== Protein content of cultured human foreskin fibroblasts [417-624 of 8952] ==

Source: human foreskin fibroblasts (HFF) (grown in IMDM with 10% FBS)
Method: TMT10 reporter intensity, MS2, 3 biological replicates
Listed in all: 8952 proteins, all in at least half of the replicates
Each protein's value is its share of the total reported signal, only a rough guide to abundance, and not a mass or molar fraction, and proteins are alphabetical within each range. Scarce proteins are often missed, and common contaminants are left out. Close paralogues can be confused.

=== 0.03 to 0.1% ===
ABCF1 ATP-binding cassette sub-family F member 1
ABCF2 ATP-binding cassette sub-family F member 2
ACAT1 Acetyl-CoA acetyltransferase, mitochondrial
ACIN1 Apoptotic chromatin condensation inducer in the nucleus
ACTR2 Actin-related protein 2
ADH5 Alcohol dehydrogenase class-3
AIMP1 Aminoacyl tRNA synthase complex-interacting multifunctional protein 1
AKAP9 A-kinase anchor protein 9
ALDH18A1 Delta-1-pyrroline-5-carboxylate synthase
ALDH9A1 4-trimethylaminobutyraldehyde dehydrogenase
ANKFY1 Rabankyrin-5
ANXA11 Annexin A11
AP2B1 AP-2 complex subunit beta
AP2M1 AP-2 complex subunit mu
AP3D1 AP-3 complex subunit delta-1
APPL2 DCC-interacting protein 13-beta
ARFGAP3 ADP-ribosylation factor GTPase-activating protein 3
ARFGEF1 Brefeldin A-inhibited guanine nucleotide-exchange protein 1
ARHGDIA Rho GDP-dissociation inhibitor 1
ATP6V1A V-type proton ATPase catalytic subunit A
ATXN2L Ataxin-2-like protein
BCLAF1 Bcl-2-associated transcription factor 1
CAMK2D Calcium/calmodulin-dependent protein kinase type II subunit delta
CAPN1 Calpain-1 catalytic subunit
CAPZA1 F-actin-capping protein subunit alpha-1
CAPZB F-actin-capping protein subunit beta
CARS1 Cysteine--tRNA ligase, cytoplasmic
CAV1 Caveolin-1
CCAR2 Cell cycle and apoptosis regulator protein 2
CCDC80 Coiled-coil domain-containing protein 80
CDC37 Hsp90 co-chaperone Cdc37
CDC42BPB Serine/threonine-protein kinase MRCK beta
CENPF Centromere protein F
CEP170 Centrosomal protein of 170 kDa
CFL2 Cofilin-2
CNN2 Calponin-2
COL5A1 Collagen alpha-1(V) chain
CTNNB1 Catenin beta-1
CTNND1 Catenin delta-1
CTPS1 CTP synthase 1
CTSB Cathepsin B
CUL3 Cullin-3
CYB5R3 NADH-cytochrome b5 reductase 3
DAB2 Disabled homolog 2
DBNL Drebrin-like protein
DDX18 ATP-dependent RNA helicase DDX18
DDX21 Nucleolar RNA helicase 2
DDX3X ATP-dependent RNA helicase DDX3X
DDX46 Probable ATP-dependent RNA helicase DDX46
DHX15 ATP-dependent RNA helicase DHX15
DIAPH1 Protein diaphanous homolog 1
DOCK7 Dedicator of cytokinesis protein 7
DPP3 Dipeptidyl peptidase 3
DYNC1I2 Cytoplasmic dynein 1 intermediate chain 2
DYNC1LI1 Cytoplasmic dynein 1 light intermediate chain 1
EDC4 Enhancer of mRNA-decapping protein 4
EFTUD2 116 kDa U5 small nuclear ribonucleoprotein component
EIF3L Eukaryotic translation initiation factor 3 subunit L
EIF4A3 Eukaryotic initiation factor 4A-III
EIF4G3 Eukaryotic translation initiation factor 4 gamma 3
EIF5A/EIF5AL1 Eukaryotic translation initiation factor 5A-1
EPB41L2 Erythrocyte membrane protein band 4.1 like 2
ERP44 Endoplasmic reticulum resident protein 44
ESYT1 Extended synaptotagmin-1
FAM120A Constitutive coactivator of PPAR-gamma-like protein 1
FARSB Phenylalanine--tRNA ligase beta subunit
FAT1 Protocadherin Fat 1
FHL2 Four and a half LIM domains protein 2
FUBP1 Far upstream element-binding protein 1
GART Trifunctional purine biosynthetic protein adenosine-3
GBE1 1,4-alpha-glucan-branching enzyme
GCC2 GRIP and coiled-coil domain-containing protein 2
GLUD1 Glutamate dehydrogenase 1, mitochondrial
GOT2 Aspartate aminotransferase, mitochondrial
GSTO1 Glutathione S-transferase omega-1
H1-5 Histone H1.5
HADHB Trifunctional enzyme subunit beta, mitochondrial
HARS1 Histidine--tRNA ligase, cytoplasmic
HEATR1 HEAT repeat-containing protein 1
HECTD1 E3 ubiquitin-protein ligase HECTD1
HEXB Beta-hexosaminidase subunit beta
HNRNPC Heterogeneous nuclear ribonucleoprotein C
HNRNPH1 Heterogeneous nuclear ribonucleoprotein H
HNRNPR Heterogeneous nuclear ribonucleoprotein R
IDH1 Isocitrate dehydrogenase [NADP] cytoplasmic
IGF2BP1 Insulin-like growth factor 2 mRNA-binding protein 1
ILK Scaffold protein ILK
ITPR3 Inositol 1,4,5-trisphosphate-gated calcium channel ITPR3
KARS1 Lysine--tRNA ligase
LAMB1 Laminin subunit beta-1
LAMB2 Laminin subunit beta-2
LARP1 La-related protein 1
LGALS3 Galectin-3
LTA4H Leukotriene A-4 hydrolase
MCM3 DNA replication licensing factor MCM3
MCM5 DNA replication licensing factor MCM5
MCM6 DNA replication licensing factor MCM6
MDH1 Malate dehydrogenase, cytoplasmic
MDH2 Malate dehydrogenase, mitochondrial
MIA3 Transport and Golgi organization protein 1 homolog
MME Neprilysin
MPRIP Myosin phosphatase Rho-interacting protein
MSH6 DNA mismatch repair protein Msh6
MTDH Protein LYRIC
MYBBP1A Myb-binding protein 1A
MYO18A Unconventional myosin-XVIIIa
MYO1E Unconventional myosin-Ie
NEMF Ribosome quality control complex subunit NEMF
NEXN Nexilin
NNT NAD(P) transhydrogenase, mitochondrial
NOLC1 Nucleolar and coiled-body phosphoprotein 1
NPEPPS Puromycin-sensitive aminopeptidase
NUP153 Nuclear pore complex protein Nup153
NUP214 Nuclear pore complex protein Nup214
NUP93 Nuclear pore complex protein Nup93
NUP98 Nuclear pore complex protein Nup98-Nup96
OLA1 Obg-like ATPase 1
P3H1 Prolyl 3-hydroxylase 1
PACSIN2 Protein kinase C and casein kinase substrate in neurons protein 2
PAPSS2 Bifunctional 3'-phosphoadenosine 5'-phosphosulfate synthase 2
PARK7 Parkinson disease protein 7
PCNA Proliferating cell nuclear antigen
PDIA6 Protein disulfide-isomerase A6
PDLIM5 PDZ and LIM domain protein 5
PFAS Phosphoribosylformylglycinamidine synthase
PFKP ATP-dependent 6-phosphofructokinase, platelet type
PGM2 Phosphopentomutase
PLOD1 Procollagen-lysine,2-oxoglutarate 5-dioxygenase 1
POLR2A DNA-directed RNA polymerase II subunit RPB1
PPFIBP1 Liprin-beta-1
PRDX6 Peroxiredoxin-6
PRKAR1A cAMP-dependent protein kinase type I-alpha regulatory subunit
PRMT1 Protein arginine N-methyltransferase 1
PSMC2 26S proteasome regulatory subunit 7
PSMC3 26S proteasome regulatory subunit 6A
PSMC5 26S proteasome regulatory subunit 8
PSMD11 26S proteasome non-ATPase regulatory subunit 11
PSMD3 26S proteasome non-ATPase regulatory subunit 3
PTGR1 Prostaglandin reductase 1
PTK7 Inactive tyrosine-protein kinase 7
PYGB Glycogen phosphorylase, brain form
RAB14 Ras-related protein Rab-14
RAB3GAP1 Rab3 GTPase-activating protein catalytic subunit
RAB3GAP2 Rab3 GTPase-activating protein non-catalytic subunit
RAB7A Ras-related protein Rab-7a
RAP1GDS1 Rap1 GTPase-GDP dissociation stimulator 1
RBMX RNA-binding motif protein, X chromosome
RHOA Transforming protein RhoA
RIF1 Telomere-associated protein RIF1
RNPEP Aminopeptidase B
ROCK2 Rho-associated protein kinase 2
RPL10 Large ribosomal subunit protein uL16
RPLP0/RPLP0P6 Large ribosomal subunit protein uL10
RPS12 Small ribosomal subunit protein eS12
RPS16 Small ribosomal subunit protein uS9
RPS19 Small ribosomal subunit protein eS19
RPSA Small ribosomal subunit protein uS2
RRM1 Ribonucleoside-diphosphate reductase large subunit
RTCB RNA-splicing ligase RtcB homolog
RUVBL2 RuvB-like 2
SCP2 Sterol carrier protein 2
SEC23A Protein transport protein Sec23A
SEC23IP SEC23-interacting protein
SEC24D Protein transport protein Sec24D
SEPTIN5 Septin-5
SERPINB6 Serpin B6
SERPINE2 Glia-derived nexin
SF3A1 Splicing factor 3A subunit 1
SF3B2 Splicing factor 3B subunit 2
SH3KBP1 SH3 domain-containing kinase-binding protein 1
SKIC3 Superkiller complex protein 3
SLC25A24 Mitochondrial adenyl nucleotide antiporter SLC25A24
SMARCC1 SWI/SNF complex subunit SMARCC1
SMTN Smoothelin
SON Protein SON
SPATS2L SPATS2-like protein
SRP54 Signal recognition particle subunit SRP54
SRP68 Signal recognition particle subunit SRP68
SRP72 Signal recognition particle subunit SRP72
STK10 Serine/threonine-protein kinase 10
STRAP Serine-threonine kinase receptor-associated protein
SUPT16H FACT complex subunit SPT16
SWAP70 Switch-associated protein 70
TNS1 Tensin-1
TOMM70 Mitochondrial import receptor subunit TOM70
TOP2A DNA topoisomerase 2-alpha
TP53BP1 TP53-binding protein 1
TPT1 Translationally-controlled tumor protein
TRAP1 Heat shock protein 75 kDa, mitochondrial
TRIO Triple functional domain protein
TRIOBP TRIO and F-actin-binding protein
TRIP11 Thyroid receptor-interacting protein 11
TUBB Tubulin beta chain
TXLNA Alpha-taxilin
TXN Thioredoxin
UBTF Nucleolar transcription factor 1
UCHL1 Ubiquitin carboxyl-terminal hydrolase isozyme L1
UFL1 E3 UFM1-protein ligase 1
UGP2 UTP--glucose-1-phosphate uridylyltransferase
USP7 Ubiquitin carboxyl-terminal hydrolase 7
VAT1 Synaptic vesicle membrane protein VAT-1 homolog
VDAC2 Non-selective voltage-gated ion channel VDAC2
VPS35 Vacuolar protein sorting-associated protein 35
WASHC2A WASH complex subunit 2A
WASHC5 WASH complex subunit 5
YBX1 Y-box-binding protein 1
YWHAG 14-3-3 protein gamma
ZNF638 Zinc finger protein 638